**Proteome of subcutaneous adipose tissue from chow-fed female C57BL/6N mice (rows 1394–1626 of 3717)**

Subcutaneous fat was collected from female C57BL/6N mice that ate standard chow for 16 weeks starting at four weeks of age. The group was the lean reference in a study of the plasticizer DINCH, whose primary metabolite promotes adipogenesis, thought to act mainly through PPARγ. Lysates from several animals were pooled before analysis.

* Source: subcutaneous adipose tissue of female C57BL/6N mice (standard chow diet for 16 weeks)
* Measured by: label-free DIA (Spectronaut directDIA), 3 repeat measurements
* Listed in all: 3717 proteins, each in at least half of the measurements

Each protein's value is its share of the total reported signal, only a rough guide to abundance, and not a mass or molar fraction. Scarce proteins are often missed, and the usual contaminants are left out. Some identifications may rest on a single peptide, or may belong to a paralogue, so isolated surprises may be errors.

1394. Hspa12a	52 ppm
1395. Rps16	52 ppm
1396. Hmga1	52 ppm
1397. Hsph1	52 ppm
1398. Dync1i2	52 ppm
1399. Fut11	52 ppm
1400. Stoml2	52 ppm
1401. Ethe1	52 ppm
1402. Itsn2	51 ppm
1403. Arglu1	51 ppm
1404. Akr1c13	51 ppm
1405. Hnrnpdl	51 ppm
1406. Eppk1	51 ppm
1407. P01660 (Ig kappa chain V-III region PC 3741/TEPC 111)	51 ppm
1408. Snx5	51 ppm
1409. U2af1	51 ppm
1410. Serpina3n	51 ppm
1411. Atp5pb	51 ppm
1412. Bag3	51 ppm
1413. Wdr77	51 ppm
1414. Rpl31	51 ppm
1415. Speg	51 ppm
1416. Pgghg	51 ppm
1417. Akr1e2	51 ppm
1418. Cct4	51 ppm
1419. Myl6	51 ppm
1420. Prpf40a	51 ppm
1421. Psmc5	51 ppm
1422. Tmod1	51 ppm
1423. Banf1	51 ppm
1424. Gfpt2	51 ppm
1425. Ccdc124	51 ppm
1426. Dnajc9	51 ppm
1427. Cnpy3	51 ppm
1428. Necap2	51 ppm
1429. Fkbp3	50 ppm
1430. Ola1	50 ppm
1431. Gspt1	50 ppm
1432. Arpc5l	50 ppm
1433. Eloc	50 ppm
1434. Dad1	50 ppm
1435. Sh3bgrl3	50 ppm
1436. Tppp3	50 ppm
1437. Gnai2	50 ppm
1438. P01672 (Ig kappa chain V-III region PC 7940)	50 ppm
1439. Hspa1l	50 ppm
1440. Macf1	50 ppm
1441. P01674 (Ig kappa chain V-III region PC 2154)	50 ppm
1442. C1qb	50 ppm
1443. Susd2	50 ppm
1444. Mecp2	50 ppm
1445. P4ha1	50 ppm
1446. Add1	50 ppm
1447. Vps4b	50 ppm
1448. C8g	50 ppm
1449. Trappc2l	50 ppm
1450. Tor1aip2	50 ppm
1451. Lman2	50 ppm
1452. Map1lc3b	49 ppm
1453. Smap2	49 ppm
1454. Nck1	49 ppm
1455. Sil1	49 ppm
1456. Hsd17b11	49 ppm
1457. Acot13	49 ppm
1458. Tial1	49 ppm
1459. RTRAF	49 ppm
1460. Dtymk	49 ppm
1461. Ezr	49 ppm
1462. Ppp1r18	49 ppm
1463. Galk2	49 ppm
1464. Arg1	49 ppm
1465. Fdxr	49 ppm
1466. Sgcb	49 ppm
1467. Foxl2	49 ppm
1468. Sumo1	49 ppm
1469. Hibch	49 ppm
1470. Acp6	49 ppm
1471. Kpna3	49 ppm
1472. Psma1	49 ppm
1473. Ssrp1	49 ppm
1474. Ehhadh	49 ppm
1475. Strap	49 ppm
1476. Lnpep	48 ppm
1477. Pgrmc2	48 ppm
1478. Ptk7	48 ppm
1479. Htra1	48 ppm
1480. Snrpf	48 ppm
1481. Rabggta	48 ppm
1482. Trarg1	48 ppm
1483. Aldob	48 ppm
1484. Pter	48 ppm
1485. Serpind1	48 ppm
1486. Cops8	48 ppm
1487. Aacs	48 ppm
1488. Prmt1	48 ppm
1489. Uggt1	48 ppm
1490. Uqcr10	48 ppm
1491. Gmfg	48 ppm
1492. Hmgb2	48 ppm
1493. Ppt1	48 ppm
1494. Ear1	48 ppm
1495. Eif4a3	48 ppm
1496. Slc25a1	48 ppm
1497. Igfbp7	47 ppm
1498. Borcs5	47 ppm
1499. Cnot2	47 ppm
1500. Pak1	47 ppm
1501. F13b	47 ppm
1502. Cdc5l	47 ppm
1503. Eif2a	47 ppm
1504. Cenpv	47 ppm
1505. Nap1l4	47 ppm
1506. Atp2b1	47 ppm
1507. Rnpep	47 ppm
1508. Mbnl2	47 ppm
1509. Gatd1	47 ppm
1510. Lsm8	47 ppm
1511. Gcdh	47 ppm
1512. Tomm70	47 ppm
1513. Gna11	47 ppm
1514. Calu	47 ppm
1515. Bckdhb	47 ppm
1516. Psmd8	47 ppm
1517. Stxbp6	47 ppm
1518. Septin4	47 ppm
1519. Hspa12b	47 ppm
1520. Cdh5	47 ppm
1521. Mtch2	47 ppm
1522. Strn	46 ppm
1523. Vdac3	46 ppm
1524. Synm	46 ppm
1525. Ccdc22	46 ppm
1526. Pdlim4	46 ppm
1527. Canx	46 ppm
1528. Tars1	46 ppm
1529. B2m	46 ppm
1530. Ubfd1	46 ppm
1531. Renbp	46 ppm
1532. Rps18	46 ppm
1533. Dnajc3	46 ppm
1534. Ap2a1	46 ppm
1535. Sec23a	46 ppm
1536. Uap1	46 ppm
1537. Magt1	46 ppm
1538. Ppm1a	46 ppm
1539. Gstt1	46 ppm
1540. Moap1	46 ppm
1541. Rab21	46 ppm
1542. Ndufa8	46 ppm
1543. Mpst	46 ppm
1544. Dpp7	46 ppm
1545. Lamtor1	46 ppm
1546. Fcn1	45 ppm
1547. Sqor	45 ppm
1548. Stat1	45 ppm
1549. Ik	45 ppm
1550. Nsfl1c	45 ppm
1551. Tbcc	45 ppm
1552. Ndrg2	45 ppm
1553. Rpl15	45 ppm
1554. Vapa	45 ppm
1555. Ralb	45 ppm
1556. Clec10a	45 ppm
1557. Stt3a	45 ppm
1558. Mthfd1	45 ppm
1559. Ces2e	45 ppm
1560. Chlsn	45 ppm
1561. Tgfb1	45 ppm
1562. Casp8	45 ppm
1563. Eps15l1	45 ppm
1564. Tcn2	44 ppm
1565. Dhrs7	44 ppm
1566. Pxn	44 ppm
1567. Rpl35a	44 ppm
1568. Rbm10	44 ppm
1569. Ifi35	44 ppm
1570. Napg	44 ppm
1571. Fxr2	44 ppm
1572. Actl6a	44 ppm
1573. Sh3kbp1	44 ppm
1574. Bag6	44 ppm
1575. Ppp1r12c	44 ppm
1576. Plcd1	44 ppm
1577. Acss2	44 ppm
1578. Srsf10	44 ppm
1579. Nudt3	44 ppm
1580. Txndc17	44 ppm
1581. Isy1	44 ppm
1582. Asah1	44 ppm
1583. Ppm1b	44 ppm
1584. Fbln1	44 ppm
1585. Mettl26	44 ppm
1586. Ppp1cb	44 ppm
1587. Iah1	44 ppm
1588. Blmh	44 ppm
1589. Skp1	44 ppm
1590. Ppid	44 ppm
1591. Mesd	44 ppm
1592. Ddx5	44 ppm
1593. Uchl5	44 ppm
1594. Rbm39	44 ppm
1595. Cyb5r3	43 ppm
1596. Mtpn	43 ppm
1597. Rab9a	43 ppm
1598. Cd55	43 ppm
1599. Dnaja1	43 ppm
1600. Hdgfl2	43 ppm
1601. Coq3	43 ppm
1602. Agfg1	43 ppm
1603. Tjp1	43 ppm
1604. Sacm1l	43 ppm
1605. Alcam	43 ppm
1606. Bclaf1	43 ppm
1607. Adam3	43 ppm
1608. Dync1li2	42 ppm
1609. Gimap4	42 ppm
1610. Cdh13	42 ppm
1611. Dcps	42 ppm
1612. Dusp3	42 ppm
1613. Cc2d1b	42 ppm
1614. Rps9	42 ppm
1615. Eif3e	42 ppm
1616. Was	42 ppm
1617. Tmed10	42 ppm
1618. Aebp1	42 ppm
1619. Copb1	42 ppm
1620. Mlec	42 ppm
1621. Stub1	42 ppm
1622. Cfp	42 ppm
1623. Ckmt2	42 ppm
1624. Aars1	42 ppm
1625. Chmp5	42 ppm
1626. Coq5	42 ppm